Homo sapiens TNFSF9 – Tumor necrosis factor ligand superfamily member 9

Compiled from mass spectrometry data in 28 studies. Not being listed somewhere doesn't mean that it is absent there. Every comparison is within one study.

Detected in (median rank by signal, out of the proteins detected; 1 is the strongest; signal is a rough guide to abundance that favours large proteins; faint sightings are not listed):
  KM12SM cells — no. 2700 of 6700 (1 study)
  HCT116 cells — no. 3300 of 6000 (3 studies, 2600 to 4900)
  DKFZ-BT40 cells — no. 3200 of 5600 (1 study)
  DKFZ-BT66 cells — no. 3700 of 5700 (1 study)
  patient-derived tumoroids — no. 4200 of 6600 (1 study)
  trophectoderm-like cells — no. 5100 of 8600 (1 study)
  LP-1 cells — no. 5100 of 8100 (1 study)

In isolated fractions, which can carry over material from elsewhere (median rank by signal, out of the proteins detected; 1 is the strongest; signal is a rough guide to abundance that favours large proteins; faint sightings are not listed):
  A549 cells, early endosomes (Homo sapiens with Influenza A virus) — no. 2200 of 7400 (1 study)

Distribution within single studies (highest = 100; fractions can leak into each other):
  EBV B lymphoblastoid cells cell surface 100, REH cells cell surface 5
  CCRF-SB cells 100, COG-LL-356h cells 78, MN-60 cells 49, LC4-1 cells 22, down to CCRF-CEM cells 7

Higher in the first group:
  cultured human cells | covalent PIN1 inhibitor CL41 vs DMSO | 2.5-fold (n=2)
  cultured human cells | covalent PIN1 inhibitor CL71 vs DMSO | 1.8-fold (n=2)
  cultured human cells (FamC set) | Torin plus ATR inhibitor vs Torin alone | 4.2-fold (n=4)
  cultured human cells (FamB set) | Torin plus ATR inhibitor vs Torin alone | 3.5-fold (n=4)
  human HCT116 cells with auxin-inducible degron-tagged UPF1 | auxin-induced UPF1 depletion (12 h) vs DMSO | 3-fold (n=3)
  human HCT116 cells with auxin-inducible degron-tagged UPF1 | auxin-induced UPF1 depletion (15 h) vs DMSO | 3.5-fold (n=5)
  human HCT116 cells with auxin-inducible degron-tagged UPF1 | auxin-induced UPF1 depletion (18 h) vs DMSO | 3.8-fold (n=5)
  human HCT116 cells with auxin-inducible degron-tagged UPF1 | auxin-induced UPF1 depletion (24 h) vs DMSO | 3.1-fold (n=4)
  human HT-1080 fibrosarcoma cells | elesclomol with CuCl2 vs vehicle (DMSO) | 3.2-fold (n=3)
  human HT-1080 fibrosarcoma cells | RSL3 vs vehicle (DMSO) | 2.5-fold (n=3)
  human HT29 colorectal cancer cells | PHD2 and GSTP1 double knockout vs control | 2.7-fold (n=3)
  human Huh7 cells | 10 µM DUBTAC A1 (48 h) vs DMSO | 2.3-fold (n=3)
  lysosomes isolated by Lyso-IP from human K562 CRISPRi cells (total lysosomal extract) | ATP6V1E1 knockdown vs non-targeting control | 7.1-fold (n=3)
  human monocyte-derived dendritic cells differentiated in culture from blood monocytes | LPS (4 h) vs untreated | quantified only in LPS 4 h (n=5)
  human OV231 ovarian cancer cells | wheldone (1 µM, 24 h) vs DMSO | 1.6-fold (n=3)
  human OVCAR3 ovarian cancer cells | wheldone (1 µM, 24 h) vs DMSO | 2-fold (n=3)
  human RC-K8 lymphoma cell clones | ZNF217 knockout vs wild type | 1.6-fold (n=4)
  human SU-DHL-6 diffuse large B cell lymphoma cells | EZH2 inhibitor vs DMSO | 1.9-fold (n=4)
  human SU-DHL-6 diffuse large B cell lymphoma cells | DOT1L inhibitor plus EZH2 inhibitor vs DMSO | 2.1-fold (n=4)
  human SW1222 colorectal cancer cells | hypoxia vs normoxia, both at pH 6.4 | 4.2-fold (n=3)
  human SW1222 colorectal cancer cells | acidic pH 6.4 vs pH 7.4, both in hypoxia | 2.7-fold (n=3)
  small extracellular vesicles from human triple-negative breast cancer cells | chloroquine vs untreated | 1.5-fold (n=3)

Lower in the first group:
  cultured human cells (FamC set) | Torin vs DMSO | 1.9-fold (n=4)
  cultured human cells (FamC set) | Torin plus CK2 inhibitor vs Torin alone | 1.4-fold (n=4)
  cultured human cells (FamB set) | Torin plus CK2 inhibitor vs Torin alone | 1.6-fold (n=4)
  human JMSU1 bladder cancer cells | erdafitinib-resistant vs parental | 3.5-fold (n=3)
  human MV4-11 leukemia cells | PROTAC 43 (100 nM, 5 h) vs DMSO | 2.4-fold (n=4)

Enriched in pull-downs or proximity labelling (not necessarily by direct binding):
  anti-HA pull-downs from human A549 cells expressing HA-tagged viral proteins | HA-SARS-CoV-2 ORF3 pull-down vs control pull-down | quantified only in SARS2 ORF3 (n=4)
  anti-V5 immunoprecipitates from human HK-2 cells overexpressing FRMD3-V5 vs anti-V5 immunoprecipitates from human HK-2 cells transduced with empty vector | FRMD3-V5 anti-V5 pull-down vs empty vector anti-V5 pull-down | quantified only in FRMD3-V5 IP (n=3)

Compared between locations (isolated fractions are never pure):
  Homo sapiens A549 cells | late vs early endosomes, infected without amphotericin B | 1.7-fold lower (n=3)
  Homo sapiens cell surface | RS4;11 B-ALL cells vs EBV B lymphoblastoid cells | quantified only in EBV B cells (n=3)